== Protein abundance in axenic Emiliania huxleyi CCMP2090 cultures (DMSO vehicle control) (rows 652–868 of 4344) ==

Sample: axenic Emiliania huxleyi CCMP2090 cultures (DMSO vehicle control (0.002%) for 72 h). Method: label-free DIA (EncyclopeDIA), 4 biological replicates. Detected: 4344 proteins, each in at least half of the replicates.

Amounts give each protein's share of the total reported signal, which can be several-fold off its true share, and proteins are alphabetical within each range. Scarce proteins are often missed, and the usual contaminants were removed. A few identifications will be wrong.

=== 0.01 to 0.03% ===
symbol	protein
A0A0D3K8U5	Helicase C-terminal domain-containing protein
ACC-3	Propionyl-CoA carboxylase beta chain, mitochondrial
ACT-9	Actin/actin-related protein alternative
ALDH6	Putative aldehyde dehydrogenase
AP2M	Adaptor protein complex 2 subunit mu
CYPA4	Peptidyl-prolyl cis-trans isomerase
EHUX00137_LOCUS21140	Uncharacterized protein
EHUX00137_LOCUS2933	40S ribosomal protein S24
EIF2	Translation initiation factor IF-2
EMIHUDRAFT_102305	Alanyl-tRNA synthetase
EMIHUDRAFT_105039	Tetratricopeptide repeat protein
EMIHUDRAFT_107175	valine--tRNA ligase
EMIHUDRAFT_108586	3-keto-5-aminohexanoate cleavage enzyme
EMIHUDRAFT_111466	F-actin-capping protein subunit alpha
EMIHUDRAFT_116827	Cysteinyl-tRNA ligase anticodon binding domain-containing protein
EMIHUDRAFT_121403	Sm protein B
EMIHUDRAFT_121729	Uncharacterized protein
EMIHUDRAFT_196543	Tic22-like family protein
EMIHUDRAFT_198360	J domain-containing protein
EMIHUDRAFT_199661	W2 domain-containing protein
EMIHUDRAFT_199993	WW domain-containing protein
EMIHUDRAFT_207361	Uncharacterized protein
EMIHUDRAFT_208774	HMG box domain-containing protein
EMIHUDRAFT_209406	Uncharacterized protein
EMIHUDRAFT_219461	K Homology domain-containing protein
EMIHUDRAFT_221253	PCIF1 WW domain-containing protein
EMIHUDRAFT_231986	Arginine biosynthesis bifunctional protein ArgJ, mitochondrial
EMIHUDRAFT_232647	Translocation protein SEC63
EMIHUDRAFT_237844	Protein transport protein Sec61 subunit beta
EMIHUDRAFT_239558	Uncharacterized protein
EMIHUDRAFT_243741	Uncharacterized protein
EMIHUDRAFT_247661	Cytosol aminopeptidase domain-containing protein
EMIHUDRAFT_249675	Tubulin/FtsZ GTPase domain-containing protein
EMIHUDRAFT_252918	3-hydroxyisobutyrate dehydrogenase
EMIHUDRAFT_254142	Mitochondrial processing peptidase alpha subunit
EMIHUDRAFT_257667	Uncharacterized protein
EMIHUDRAFT_311445	Uncharacterized protein
EMIHUDRAFT_316584	Plastid lipid-associated protein/fibrillin conserved domain-containing protein
EMIHUDRAFT_349242	Uncharacterized protein
EMIHUDRAFT_350646	Signal recognition particle SRP54 subunit M-domain domain-containing protein
EMIHUDRAFT_351387	AAA+ ATPase domain-containing protein
EMIHUDRAFT_352050	Sugar phosphate transporter domain-containing protein
EMIHUDRAFT_352299	Nucleoid-associated protein
EMIHUDRAFT_352743	Eukaryotic translation initiation factor 3 subunit H
EMIHUDRAFT_353558	Long chain acyl-CoA synthetase
EMIHUDRAFT_355533	Translation initiation factor IF2/IF5 domain-containing protein
EMIHUDRAFT_355587	Uncharacterized protein
EMIHUDRAFT_356218	non-specific serine/threonine protein kinase
EMIHUDRAFT_356638	Chromatin target of PRMT1 protein C-terminal domain-containing protein
EMIHUDRAFT_356833	Uncharacterized protein
EMIHUDRAFT_360083	Peptidase S53 domain-containing protein
EMIHUDRAFT_361941	Proteasome subunit beta
EMIHUDRAFT_366908	S1 motif domain-containing protein
EMIHUDRAFT_370468	Uncharacterized protein
EMIHUDRAFT_413904	Methylenetetrahydrofolate dehydrogenase
EMIHUDRAFT_414143	Peptidyl-prolyl cis-trans isomerase
EMIHUDRAFT_414165	Uncharacterized protein
EMIHUDRAFT_414417	N-acetyltransferase domain-containing protein
EMIHUDRAFT_414497	Malate dehydrogenase
EMIHUDRAFT_414681	Chloroplast beta-keto acyl reductase
EMIHUDRAFT_414694	RRM domain-containing protein
EMIHUDRAFT_415523	Nodulation protein E
EMIHUDRAFT_415737	COP9 signalosome complex subunit 4
EMIHUDRAFT_417253	Membrane insertase YidC/Oxa/ALB C-terminal domain-containing protein
EMIHUDRAFT_418142	60S ribosomal protein L23
EMIHUDRAFT_418190	Pentapeptide repeat-containing protein
EMIHUDRAFT_418599	arginine--tRNA ligase
EMIHUDRAFT_420487	ShKT domain-containing protein
EMIHUDRAFT_421791	Amidophosphoribosyltransferase
EMIHUDRAFT_422288	RNA helicase
EMIHUDRAFT_423002	Uncharacterized protein
EMIHUDRAFT_423445	Uncharacterized protein
EMIHUDRAFT_423492	Glycolipid transfer protein domain-containing protein
EMIHUDRAFT_426257	Ubiquitin carboxyl-terminal hydrolase
EMIHUDRAFT_426477	RNA-binding protein
EMIHUDRAFT_426543	lysine--tRNA ligase
EMIHUDRAFT_426559	Eukaryotic translation initiation factor 3 subunit E
EMIHUDRAFT_426672	Divinyl chlorophyllide a 8-vinyl-reductase, chloroplastic
EMIHUDRAFT_426762	Dihydrolipoamide acetyltransferase component of pyruvate dehydrogenase complex
EMIHUDRAFT_426871	arginine--tRNA ligase
EMIHUDRAFT_427023	Homoserine dehydrogenase
EMIHUDRAFT_427789	isoleucine--tRNA ligase
EMIHUDRAFT_428425	pyruvate dehydrogenase (acetyl-transferring)
EMIHUDRAFT_428796	60S ribosomal protein L35A
EMIHUDRAFT_429140	UMP-CMP kinase
EMIHUDRAFT_429767	Branched-chain amino acid aminotransferase
EMIHUDRAFT_431908	STI1 domain-containing protein
EMIHUDRAFT_432334	phenylalanine--tRNA ligase
EMIHUDRAFT_432509	Thioredoxin
EMIHUDRAFT_433656	Sugar phosphate transporter domain-containing protein
EMIHUDRAFT_433714	Uncharacterized protein
EMIHUDRAFT_434191	Uncharacterized protein
EMIHUDRAFT_434980	Uncharacterized protein
EMIHUDRAFT_435103	peptidylprolyl isomerase
EMIHUDRAFT_435400	acetyl-CoA C-acyltransferase
EMIHUDRAFT_435404	Uncharacterized protein
EMIHUDRAFT_435425	peptidylprolyl isomerase
EMIHUDRAFT_435983	Uncharacterized protein
EMIHUDRAFT_436140	Band 7 domain-containing protein
EMIHUDRAFT_436167	EpsinR
EMIHUDRAFT_436846	Rhodanese domain-containing protein
EMIHUDRAFT_437007	Acyl carrier protein
EMIHUDRAFT_437585	ShKT domain-containing protein
EMIHUDRAFT_437725	4-hydroxy-tetrahydrodipicolinate synthase
EMIHUDRAFT_438175	Eukaryotic translation initiation factor 3 subunit I
EMIHUDRAFT_438194	Rab GDP dissociation inhibitor
EMIHUDRAFT_438269	Nascent polypeptide-associated complex subunit beta
EMIHUDRAFT_438321	Glucosamine/galactosamine-6-phosphate isomerase domain-containing protein
EMIHUDRAFT_438398	Small ribosomal subunit protein eS1
EMIHUDRAFT_438693	GrpE protein homolog
EMIHUDRAFT_438899	AAA+ ATPase domain-containing protein
EMIHUDRAFT_439509	PCI domain-containing protein
EMIHUDRAFT_439549	Small nuclear ribonucleoprotein Sm D2
EMIHUDRAFT_439762	Uncharacterized protein
EMIHUDRAFT_440049	Uncharacterized protein
EMIHUDRAFT_440699	CBS domain-containing protein
EMIHUDRAFT_440893	Uncharacterized protein
EMIHUDRAFT_441029	RRM domain-containing protein
EMIHUDRAFT_441105	Putative stomatin-like protein
EMIHUDRAFT_441121	Phospholipid/glycerol acyltransferase domain-containing protein
EMIHUDRAFT_441122	Uncharacterized protein
EMIHUDRAFT_441130	Uncharacterized protein
EMIHUDRAFT_441219	Bromo domain-containing protein
EMIHUDRAFT_441505	Bromo domain-containing protein
EMIHUDRAFT_442264	AAA+ ATPase domain-containing protein
EMIHUDRAFT_443432	Proteasome subunit beta
EMIHUDRAFT_443525	Protein kinase domain-containing protein
EMIHUDRAFT_443584	Uncharacterized protein
EMIHUDRAFT_443732	Uncharacterized protein
EMIHUDRAFT_443903	2-C-methyl-D-erythritol 4-phosphate cytidylyltransferase, chloroplastic
EMIHUDRAFT_443976	RNA helicase
EMIHUDRAFT_444126	UDP-glucose 6-dehydrogenase
EMIHUDRAFT_444197	UBC core domain-containing protein
EMIHUDRAFT_444500	AAA+ ATPase domain-containing protein
EMIHUDRAFT_444583	Uncharacterized protein
EMIHUDRAFT_444854	Uncharacterized protein
EMIHUDRAFT_445104	Uncharacterized protein
EMIHUDRAFT_446040	VWFA domain-containing protein
EMIHUDRAFT_446527	Triosephosphate isomerase
EMIHUDRAFT_446641	glucose-6-phosphate 1-epimerase
EMIHUDRAFT_446936	GST N-terminal domain-containing protein
EMIHUDRAFT_447219	Thioredoxin domain-containing protein
EMIHUDRAFT_447960	Uncharacterized protein
EMIHUDRAFT_448167	Uncharacterized protein
EMIHUDRAFT_448230	Calponin-homology (CH) domain-containing protein
EMIHUDRAFT_448346	Heat shock protein 90
EMIHUDRAFT_448665	threonine--tRNA ligase
EMIHUDRAFT_449600	Uncharacterized protein
EMIHUDRAFT_449867	3-methyl-2-oxobutanoate dehydrogenase (2-methylpropanoyl-transferring)
EMIHUDRAFT_452580	High light inducible protein
EMIHUDRAFT_452918	Vesicle-fusing ATPase
EMIHUDRAFT_453310	non-specific serine/threonine protein kinase
EMIHUDRAFT_453367	Photosystem II Psb31 protein domain-containing protein
EMIHUDRAFT_453564	Lipoprotein
EMIHUDRAFT_453729	NAD(P)-binding domain-containing protein
EMIHUDRAFT_453895	Acetolactate synthase catalytic subunit
EMIHUDRAFT_454147	Fatty acid desaturase domain-containing protein
EMIHUDRAFT_454161	T-complex protein 1 subunit eta
EMIHUDRAFT_455950	Glutaredoxin domain-containing protein
EMIHUDRAFT_456477	WHEP-TRS domain-containing protein
EMIHUDRAFT_456589	AAA+ ATPase domain-containing protein
EMIHUDRAFT_456826	DNA sliding clamp PCNA
EMIHUDRAFT_457412	Uncharacterized protein
EMIHUDRAFT_460221	Uncharacterized protein
EMIHUDRAFT_461595	Uncharacterized protein
EMIHUDRAFT_461970	Uncharacterized protein
EMIHUDRAFT_462437	Ubiquinol oxidase
EMIHUDRAFT_462980	formate--tetrahydrofolate ligase
EMIHUDRAFT_464368	ABC transporter domain-containing protein
EMIHUDRAFT_464758	Cysteinyl-tRNA ligase anticodon binding domain-containing protein
EMIHUDRAFT_464769	Exportin-1 C-terminal domain-containing protein
EMIHUDRAFT_464773	Uncharacterized protein
EMIHUDRAFT_46489	peptidylprolyl isomerase
EMIHUDRAFT_465301	Uncharacterized protein
EMIHUDRAFT_465318	Uncharacterized protein
EMIHUDRAFT_465551	Acetoacetyl-CoA synthetase
EMIHUDRAFT_465598	Eukaryotic translation initiation factor 3 subunit C N-terminal domain-containing protein
EMIHUDRAFT_466422	Uncharacterized protein
EMIHUDRAFT_466778	U2A'/phosphoprotein 32 family A C-terminal domain-containing protein
EMIHUDRAFT_466844	PDZ domain-containing protein
EMIHUDRAFT_466878	Letm1 RBD domain-containing protein
EMIHUDRAFT_468689	3-isopropylmalate dehydrogenase
EMIHUDRAFT_469783	Bicarbonate transporter-like transmembrane domain-containing protein
EMIHUDRAFT_470318	Uncharacterized protein
EMIHUDRAFT_61612	Uncharacterized protein
EMIHUDRAFT_63216	ATP-dependent Clp protease proteolytic subunit
EMIHUDRAFT_64238	S-adenosylmethionine transporter
EMIHUDRAFT_68207	NADP-dependent oxidoreductase domain-containing protein
EMIHUDRAFT_72821	50S ribosomal protein L13
EMIHUDRAFT_72853	asparagine synthase (glutamine-hydrolyzing)
EMIHUDRAFT_73074	Serine--tRNA ligase
EMIHUDRAFT_73171	MPN domain-containing protein
EMIHUDRAFT_73173	Glutaredoxin
EMIHUDRAFT_73196	Cytochrome b-c1 complex subunit 6
EMIHUDRAFT_73959	CTP synthase
EMIHUDRAFT_75296	Peptidyl-prolyl cis-trans isomerase
EMIHUDRAFT_75941	Peptidyl-prolyl cis-trans isomerase
EMIHUDRAFT_79115	TauD/TfdA-like domain-containing protein
EMIHUDRAFT_95543	Uncharacterized protein
EMIHUDRAFT_99428	Uncharacterized protein
Gamma_CA_1	Gamma carbonic anhydrase
GR1	Glutathione reductase
HMGS1	Hydroxymethylglutaryl-CoA synthase
Lhcf39_1	Light harvesting protein
Lhcf45_2	Light harvesting protein
PKS11	Polyketide synthase
PKS8	Polyketide synthase
Rab18	Rab18, rab family GTPase
Rab1b-1	Ras-related protein
RME1A-1	RME1A, RME-1/EHD family protein
rpl22	Large ribosomal subunit protein uL22c
rpl23	Large ribosomal subunit protein uL23c
rpoA	DNA-directed RNA polymerase subunit alpha
rps9	Small ribosomal subunit protein uS9c
Sar1a-2	Sar1 GTPase
SEC31	Secretory protein 31
secA	Protein translocase subunit SecA